Title: ACAT1 Acetyl-CoA acetyltransferase 1 in Oryctolagus cuniculus

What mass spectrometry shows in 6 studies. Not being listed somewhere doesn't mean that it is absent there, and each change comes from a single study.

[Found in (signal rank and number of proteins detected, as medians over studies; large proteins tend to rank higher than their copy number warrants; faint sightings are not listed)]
* liver [rank 9 of 800 (3 studies, 7 to 82)]
* heart left ventricle [rank 74 of 4300 (1 study)]
* liver (Oryctolagus cuniculus with Rabbit haemorrhagic disease virus) [rank 84 of 1200 (1 study)]

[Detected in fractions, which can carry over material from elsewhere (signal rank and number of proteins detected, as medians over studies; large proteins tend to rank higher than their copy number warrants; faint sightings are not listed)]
* sperm, membranes [rank 190 of 680 (1 study)]
* brain, extracellular vesicles [rank 460 of 1600 (1 study)]